## LIM and senescent cell antigen-like-containing domain protein (LIMS3) in Homo sapiens

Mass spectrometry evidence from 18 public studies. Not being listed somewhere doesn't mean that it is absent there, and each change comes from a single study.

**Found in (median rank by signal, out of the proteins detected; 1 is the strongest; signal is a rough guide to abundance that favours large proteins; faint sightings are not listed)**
• podocytes: #1100 of 2900 (1 study)
• thoracic aorta: #2100 of 6800 (1 study)
• foreskin fibroblasts: #2400 of 9000 (1 study)
• SK-N-BE(2) cells: #2100 of 6000 (1 study)
• heart: #1400 of 2800 (1 study)
• endothelial cells: #1800 of 4300 (1 study)
• internal thoracic artery endothelial cells: #1700 of 3000 (1 study)
• coronary artery endothelial cells: #1900 of 3100 (1 study)
• right atrium: #2600 of 5200 (1 study)
• skeletal muscle: #2600 of 5100 (1 study)
• aortic smooth muscle cells: #2900 of 5300 (1 study)
• embryonic stem cells: #3900 of 9000 (1 study)
• embryoid bodies: #3900 of 9000 (1 study)
• breast: #3600 of 7300 (1 study)
• U-87 MG cells: #3800 of 7900 (2 studies, 3300 to 4200)
• SK-N-SH cells (Homo sapiens with Severe acute respiratory syndrome coronavirus 2): #3200 of 4600 (1 study)
• SW480 cells: #5100 of 7900 (1 study)

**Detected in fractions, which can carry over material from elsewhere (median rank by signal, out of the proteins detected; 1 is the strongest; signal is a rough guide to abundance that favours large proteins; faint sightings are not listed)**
• pancreatic stellate cells, cell surface: #350 of 1800 (1 study)

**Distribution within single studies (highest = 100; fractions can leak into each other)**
• foreskin fibroblasts 100, embryoid bodies 51, embryonic stem cells 49
• foreskin fibroblasts 100, embryoid bodies 56, embryonic stem cells 43

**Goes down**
• adipocytes differentiated in culture from stromal vascular fraction cells of human subcutaneous adipose tissue; rosiglitazone vs solvent control: 1.7× (n=7)
• human NB1 neuroblastoma cells; ALKAL2 with lorlatinib vs ALKAL2 alone, 24 h: 1.4× (n=2)
• human SW620 colorectal adenocarcinoma cells vs human SW480 colorectal adenocarcinoma cells; SW620 vs SW480 cells: 4.5× (n=3)

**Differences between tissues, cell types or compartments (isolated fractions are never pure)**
• Homo sapiens; foreskin fibroblasts vs H9 embryonic stem cells: 2× higher (n=3)
• Homo sapiens; foreskin fibroblasts vs HS980 embryonic stem cells: 2.2× higher (n=3)